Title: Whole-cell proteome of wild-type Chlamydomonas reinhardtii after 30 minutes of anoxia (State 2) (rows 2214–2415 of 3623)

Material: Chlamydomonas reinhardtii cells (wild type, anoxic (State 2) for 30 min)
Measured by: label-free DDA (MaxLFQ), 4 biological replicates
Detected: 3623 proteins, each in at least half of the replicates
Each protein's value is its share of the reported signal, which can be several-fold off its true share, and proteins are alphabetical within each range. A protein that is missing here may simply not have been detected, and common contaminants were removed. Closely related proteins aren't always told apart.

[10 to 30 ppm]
Symbol,Protein name
CFAP45,Cilia- and flagella-associated protein 45
CHLREDRAFT_174358,1-acyl-sn-glycerol-3-phosphate acyltransferase CHLREDRAFT_174358
CHLRE_01g016150v5,__unknown protein__
CHLRE_01g025350v5,FAP235 Flagellar Associated Protein 235
CHLRE_01g028200v5,HEL6 DEAD-box RNA helicase
CHLRE_01g033832v5,possible DEAD-box helicase aka RH39 aka Cre01.g033832_4532.1
CHLRE_01g034050v5,__unknown protein__ aka Cre01.g034050_4532.1
CHLRE_01g036850v5,PDY1 Proline dehydrogenase
CHLRE_01g045640v5,__unknown protein__
CHLRE_01g049050v5,__unknown protein__ aka Cre01.g049050_4532.1
CHLRE_01g049550v5,__unknown protein__ aka Cre01.g049550_4532.1
CHLRE_01g051000v5,Protein-/Histone-arginine N-methyltransferase aka Cre01.g051000_4532.1
CHLRE_01g052000v5,__unknown protein__ aka ZNG1 aka Cre01.g052000_4532.1 aka Cre01.g052000_4532.2
CHLRE_01g069472v5,__unknown protein__
CHLRE_02g077550v5,Pherophorin domain-containing protein
CHLRE_02g078966v5,FTSH9 FtsH-like ATPase/metalloprotease aka Cre02.g078966_4532.1
CHLRE_02g082350v5,CUTA1 Copper-binding protein CutA aka Cre02.g082350_4532.1
CHLRE_02g095070v5,SRP19 Subunit of the Signal Recognition Particle aka Cre02.g095070_4532.1
CHLRE_02g095089v5,__unknown protein__
CHLRE_02g095133v5,__unknown protein__ aka Cre02.g095133_4532.1
CHLRE_02g102450v5,__unknown protein__ aka Cre02.g102450_4532.1
CHLRE_02g102800v5,"RPB8 DNA-directed RNA polymerase II, 16.5 kDa polypeptide"
CHLRE_02g107400v5,__unknown protein__
CHLRE_02g111300v5,__unknown protein__ aka Cre02.g111300_4532.1 aka Cre02.g111300_4532.2
CHLRE_02g117050v5,Protein tyrosine kinase aka Cre02.g117050_4532.1
CHLRE_02g142200v5,Glutathione S-transferase aka Cre02.g142200_4532.2
CHLRE_02g144500v5,__unknown protein__ aka Cre02.g144500_4532.1
CHLRE_03g155051v5,Sphinganine-1-phosphate aldolase/lyase aka Cre03.g155051_4532.1
CHLRE_03g156200v5,__unknown protein__
CHLRE_03g167250v5,__unknown protein__
CHLRE_03g180300v5,SIR3 Sulfite reductase aka Cre03.g180300_4532.1
CHLRE_03g188700v5,PLAP6 Plastid lipid associated protein aka Cre03.g188700_4532.1
CHLRE_03g189350v5,__unknown protein__
CHLRE_03g191850v5,Short-chain dehydrogenase/reductase aka Cre03.g191850_4532.1
CHLRE_03g196850v5,__unknown protein__ aka Cre03.g196850_4532.1
CHLRE_03g197650v5,__unknown protein__ aka Cre03.g197650_4532.1
CHLRE_03g199300v5,__unknown protein__ aka AHA1 aka Cre03.g199300_4532.1
CHLRE_03g199423v5,PYR4 Dihydroorotase dehydrogenase aka Cre03.g199423_4532.1
CHLRE_03g200991v5,__unknown protein__ aka Cre03.g200991_4532.1
CHLRE_03g201400v5,PPP16 Phosphoprotein phosphatase 2C-related aka Cre03.g201400_4532.1
CHLRE_03g206550v5,CPLD2 conserved expressed protein with hydrolase motif aka Cre03.g206550_4532.1
CHLRE_03g206800v5,HXT1 Hexose transporter
CHLRE_04g212300v5,Phosphoprotein phosphatase 2C-related aka Cre04.g212300_4532.1
CHLRE_04g215600v5,__unknown protein__ aka Cre04.g215600.t2.1
CHLRE_04g222950v5,SUR2 Surfeit 2-like protein aka Cre04.g222950_4532.1
CHLRE_05g230600v5,__unknown protein__
CHLRE_05g234652v5,__unknown protein__ aka ZNG2 aka Cre05.g234652_4532.1
CHLRE_05g237000v5,MAP1D Methionine aminopeptidase aka Cre05.g237000_4532.1
CHLRE_05g243451v5,__unknown protein__ aka Cre05.g243451_4532.1
CHLRE_05g243550v5,__unknown protein__ aka Cre05.g243550_4532.1
CHLRE_05g245102v5,CGL3 Conserved in the Green Lineage
CHLRE_05g245550v5,PIK1 Phosphatidylinositol 4-kinase aka Cre05.g245550_4532.1
CHLRE_06g250300v5,DHC1B Cytoplasmic Dynein 1b Heavy Chain
CHLRE_06g250500v5,__unknown protein__ aka Cre06.g250500_4532.1
CHLRE_06g255950v5,__unknown protein__
CHLRE_06g258850v5,EZY7 Early zygote expressed protein aka Cre06.g258850_4532.1
CHLRE_06g258950v5,__unknown protein__
CHLRE_06g260350v5,DNJ6 DnaJ-like protein
CHLRE_06g265100v5,__unknown protein__ aka Cre06.g265100_4532.1
CHLRE_06g268800v5,IFT139 Intraflagellar transport protein 139 aka Cre06.g268800_4532.1
CHLRE_06g271850v5,__unknown protein__ aka Cre06.g271850_4532.1
CHLRE_06g273050v5,CGLD10 Conserved in the Green Lineage and Diatoms aka Cre06.g273050_4532.1
CHLRE_06g274700v5,OTU4 OTU-like cysteine protease aka Cre06.g274700_4532.1
CHLRE_06g279100v5,DPY30 Subunit of chromatin modifying protein aka Cre06.g279100_4532.1
CHLRE_06g279750v5,MAP1A Methionine aminopeptidase aka Cre06.g279750_4532.1
CHLRE_06g283800v5,__unknown protein__ aka Cre06.g283800_4532.1
CHLRE_06g286300v5,COQ5B Ubiquinone/menaquinone biosynthesis methyltransferase aka Cre06.g286300_4532.3 aka Cre06.g286300_4532.2
CHLRE_06g296500v5,__unknown protein__ aka Cre06.g296500_4532.1
CHLRE_06g300750v5,__unknown protein__ aka Cre06.g300750_4532.1
CHLRE_06g304800v5,__unknown protein__ aka Cre06.g304800_4532.1
CHLRE_06g307100v5,AKC2 conserved protein related to ABC1/COQ8 putative ser/thr kinase aka Cre06.g307100_4532.1
CHLRE_07g312300v5,__unknown protein__ aka LFO1 aka Cre07.g312300_4532.1
CHLRE_07g313185v5,__unknown protein__ aka Cre07.g313185_4532.1
CHLRE_07g321200v5,__unknown protein__ aka Cre07.g321200_4532.1
CHLRE_07g325000v5,"CYP738A1 Cytochrome P450, CYP120 superfamily aka Cre07.g325000_4532.1"
CHLRE_07g326450v5,VPS5B Subunit of Retromer complex aka Cre07.g326450_4532.1
CHLRE_07g332150v5,__unknown protein__ aka LYRM7 aka Cre07.g332150_4532.1
CHLRE_07g332500v5,AXT2 Arabinose chain extension enzyme for HRGP 2 aka Cre07.g332500_4532.3
CHLRE_07g334600v5,CGL20 Conserved in the Green Lineage
CHLRE_07g336200v5,__unknown protein__ aka Cre07.g336200_4532.1
CHLRE_07g341100v5,__unknown protein__ aka Cre07.g341100_4532.1
CHLRE_07g344050v5,__unknown protein__ aka Cre07.g344050_4532.1
CHLRE_07g346800v5,FAD-dependent oxidoreductase aka Cre07.g346800_4532.3
CHLRE_07g347050v5,RSP7 Radial Spoke Protein 7 aka Cre07.g347050_4532.1
CHLRE_07g349700v5,Putative dehydrogenase aka Cre07.g349700_4532.1
CHLRE_07g356850v5,__unknown protein__ aka Cre07.g356850_4532.1 aka Cre07.g356850_4532.2
CHLRE_07g357900v5,__unknown protein__ aka Cre07.g357900_4532.1
CHLRE_08g358552v5,__unknown protein__
CHLRE_08g360350v5,ADI1 Arginine deiminase aka Cre08.g360350.t1.1
CHLRE_08g367300v5,__unknown protein__
CHLRE_08g367350v5,__unknown protein__
CHLRE_08g372250v5,__unknown protein__ aka Cre08.g372250_4532.1
CHLRE_08g374800v5,__unknown protein__ aka Cre08.g374800_4532.1
CHLRE_08g375850v5,__unknown protein__ aka Cre08.g375850_4532.1
CHLRE_08g381702v5,__unknown protein__
CHLRE_08g384200v5,__unknown protein__ aka Cre08.g384200_4532.1
CHLRE_08g385500v5,AMYA1 Alpha-amylase aka Cre08.g385500.t2.1
CHLRE_09g386700v5,KIN13-1 Kinesin motor protein aka KIN13A aka Cre09.g386700_4532.1
CHLRE_09g389250v5,"AOF1 Amine oxidase, flavin-containing aka Cre09.g389250_4532.1"
CHLRE_09g391949v5,__unknown protein__ aka Cre09.g391949_4532.1
CHLRE_09g393650v5,__unknown protein__ aka Cre09.g393650_4532.1
CHLRE_09g393900v5,GCH2 Putative GTP cyclohydrolase
CHLRE_09g393954v5,FAP106 Flagellar Associated Protein 106 aka Cre09.g393954_4532.1
CHLRE_09g394473v5,CBM20 domain-containing protein
CHLRE_09g400627v5,__unknown protein__ aka Cre09.g400627_4532.1
CHLRE_09g406200v5,"PRORS1 organellar class II (G, H, P and S) aminoacyl tRNA synthetase aka Cre09.g406200_4532.2"
CHLRE_09g407650v5,__unknown protein__ aka Cre09.g407650_4532.1
CHLRE_10g419050v5,"ATP1B Mitochondrial F1F0 ATP synthase, alpha subunit aka Cre10.g419050_4532.1"
CHLRE_10g423400v5,__unknown protein__
CHLRE_10g426335v5,__unknown protein__ aka Cre10.g426335_4532.1
CHLRE_10g437450v5,__unknown protein__
CHLRE_10g438850v5,ROC76 Rythm Of Chloroplast 76
CHLRE_10g439600v5,__unknown protein__ aka Cre10.g439600_4532.1
CHLRE_10g445600v5,__unknown protein__ aka Cre10.g445600_4532.1
CHLRE_10g459600v5,__unknown protein__ aka Cre10.g459600_4532.1
CHLRE_11g467633v5,__unknown protein__ aka Cre11.g467633_4532.1
CHLRE_11g477625v5,CHLH2 Magnesium chelatase subunit H aka Cre11.g477625_4532.1
CHLRE_11g478128v5,__unknown protein__ aka GCN20 aka Cre11.g478128_4532.1
CHLRE_11g480250v5,__unknown protein__ aka Cre11.g480250.t2.1
CHLRE_12g484500v5,__unknown protein__ aka Cre12.g484500_4532.1
CHLRE_12g485550v5,__unknown protein__ aka Cre12.g485550_4532.1
CHLRE_12g490650v5,__unknown protein__ aka Cre12.g490650_4532.1
CHLRE_12g490850v5,__unknown protein__ aka Cre12.g490850_4532.1
CHLRE_12g492700v5,FAS1 Fasciclin-like protein aka Cre12.g492700_4532.1
CHLRE_12g495300v5,HIS6 Phosphoribosylformimino-5-aminoimidazole carboxamide ribonucleotide isomerase aka Cre12.g495300_4532.1
CHLRE_12g496450v5,RRP4 RNA binding component of exosome complex aka Cre12.g496450_4532.1
CHLRE_12g497500v5,SNE7 Cinnamoyl-CoA reductase/flavanone 4-reductase aka Cre12.g497500_4532.1
CHLRE_12g509000v5,MAPK3 Mitogen-Activated Protein Kinase 3
CHLRE_12g511600v5,__unknown protein__
CHLRE_12g513500v5,"XAB2 Transcription-coupled DNA repair protein, possible splicing factor aka Cre12.g513500_4532.1"
CHLRE_12g522300v5,__unknown protein__
CHLRE_12g527450v5,CAM17 Calmodulin-like protein aka Cre12.g527450_4532.1
CHLRE_12g531450v5,HPAT3 Hydroxyproline O-arabinosyl transferase 3 aka Cre12.g531450_4532.2
CHLRE_12g536000v5,"ALA2 ATPase, aminophospholipid transporter aka Cre12.g536000_4532.1"
CHLRE_12g538500v5,__unknown protein__ aka Cre12.g538500_4532.1
CHLRE_12g540076v5,__unknown protein__ aka Cre12.g540076_4532.1
CHLRE_12g547300v5,__unknown protein__ aka Cre12.g547300_4532.1
CHLRE_12g551800v5,__unknown protein__
CHLRE_12g554103v5,CGL74 conserved expressed TPR repeat protein aka Cre12.g554103_4532.2
CHLRE_12g555500v5,__unknown protein__ aka Cre12.g555500_4532.1
CHLRE_12g558400v5,Queuine tRNA-ribosyltransferase
CHLRE_13g561850v5,FRK2 Fructokinase aka Cre13.g561850_4532.1
CHLRE_13g562526v5,__unknown protein__ aka Cre13.g562526_4532.1
CHLRE_13g562750v5,CGLD38 Conserved in the Green Lineage and Diatoms aka Cre13.g562750_4532.1
CHLRE_13g563150v5,Uncharacterized protein
CHLRE_13g569200v5,SRP54 54kDa Subunit of the Signal Recognition Particle
CHLRE_13g570050v5,HTB20 Histone H2B aka Cre13.g570050_4532.1
CHLRE_13g576650v5,HIS4 Bifunctional phosphoribosyl-AMP cyclohydrolase/phosphoribosyl-ATP pyrophosphatase
CHLRE_13g578100v5,__unknown protein__ aka NUP205 aka Cre13.g578100_4532.1
CHLRE_13g579598v5,SSS3B Soluble starch synthase III
CHLRE_13g579850v5,__unknown protein__ aka Cre13.g579850_4532.1
CHLRE_13g581850v5,__unknown protein__ aka Cre13.g581850_4532.1
CHLRE_13g581900v5,__unknown protein__
CHLRE_13g584200v5,__unknown protein__ aka Cre13.g584200_4532.1 aka Cre13.g584200_4532.3 aka Cre13.g584200_4532.2
CHLRE_13g585900v5,LKHA4 Leukotriene A-4 hydrolase
CHLRE_13g586350v5,__unknown protein__ aka Cre13.g586350_4532.1
CHLRE_13g587500v5,AOF8 Flavin-containing amine oxidase
CHLRE_14g608700v5,Putative 2-aminoadipate/L-kynurenine transaminase aka Cre14.g608700_4532.1
CHLRE_14g611850v5,__unknown protein__ aka Cre14.g611850_4532.1
CHLRE_14g623300v5,NCP1 NADPH--cytochrome P450 reductase-related protein aka Cre14.g623300_4532.1
CHLRE_14g628350v5,HSLV1 ATP-dependent subunit of mitochondrial HslUV protease aka Cre14.g628350_4532.1
CHLRE_14g628702v5,__unknown protein__ aka Cre14.g628702_4532.1
CHLRE_14g632000v5,CGE2 GrpE nucleotide release factor aka Cre14.g632000_4532.1
CHLRE_16g650050v5,__unknown protein__ aka Cre16.g650050_4532.2
CHLRE_16g653300v5,bZIP transcription factor aka Cre16.g653300_4532.1
CHLRE_16g657550v5,__unknown protein__ aka Cre16.g657550_4532.1 aka Cre16.g657550_4532.2
CHLRE_16g659150v5,__unknown protein__ aka Cre16.g659150_4532.1
CHLRE_16g662200v5,Putative adenylate cyclase
CHLRE_16g662300v5,SMP8 U6 snRNA-associated Sm-like small nuclear riboprotein LSm3 aka Cre16.g662300_4532.1
CHLRE_16g662902v5,__unknown protein__ aka Cre16.g662902_4532.1
CHLRE_16g665600v5,CSK7 Casein kinase II-related Ser/Thr kinase aka Cre16.g665600_4532.1
CHLRE_16g666550v5,SOUL3 SOUL heme-binding protein
CHLRE_16g668150v5,__unknown protein__ aka Cre16.g668150_4532.1
CHLRE_16g670800v5,TFC1 Tubulin binding cofactor A aka Cre16.g670800_4532.1
CHLRE_16g673617v5,PRF1 Peptide chain release factor
CHLRE_16g675602v5,__unknown protein__
CHLRE_16g676550v5,__unknown protein__
CHLRE_16g679900v5,XRN3 5' to 3' exoribonuclease aka Cre16.g679900_4532.1
CHLRE_16g680900v5,"RPB1 DNA-directed RNA polymerase II, largest subunit aka Cre16.g680900_4532.1"
CHLRE_16g685901v5,__unknown protein__ aka Cre16.g685901_4532.1
CHLRE_16g694202v5,__unknown protein__ aka Cre16.g694202_4532.1
CHLRE_16g695450v5,"UAF4 U2 snRNP auxiliary factor, large subunit"
CHLRE_16g695500v5,__unknown protein__
CHLRE_17g696350v5,__unknown protein__ aka Cre17.g696350_4532.1 aka Cre17.g696350_4532.2
CHLRE_17g697050v5,__unknown protein__ aka Cre17.g697050_4532.1
CHLRE_17g699900v5,Aldo/keto reductase aka Cre17.g699900_4532.1
CHLRE_17g705850v5,GGK2 Glutamate 5-kinase aka PROB2 aka Cre17.g705850_4532.1
CHLRE_17g709950v5,__unknown protein__ aka Cre17.g709950_4532.1
CHLRE_17g725550v5,GLD1 Glucose-6-phosphate-1-dehydrogenase
CHLRE_17g725650v5,Sodium:bile acid symporter
CHLRE_17g728950v5,RFD2 diaminohydroxyphosphoribosylaminopyrimidine deaminase
CHLRE_17g731850v5,Short-chain dehydrogenase/reductase
CHLRE_17g744897v5,__unknown protein__
CHLRE_18g748397v5,Uncharacterized protein
CHLRE_19g750397v5,__unknown protein__
Cre02.g079200.t1.2,__unknown protein__ aka Cre02.g079200_4532.1
Cre03.g154350.t1.2,"COX2A Mitochondrial cytochrome c oxidase subunit II, protein IIa of split subunit aka Cre03.g154350_4532.1"
Cre05.g800572_4532.1,__unknown protein__
Cre06.g272650_4532.2,LHCA8 Light-harvesting protein of photosystem I
Cre09.g801017_4532.1,__unknown protein__
Cre12.g561550.t1.2,
IFT81,Intraflagellar transport protein 81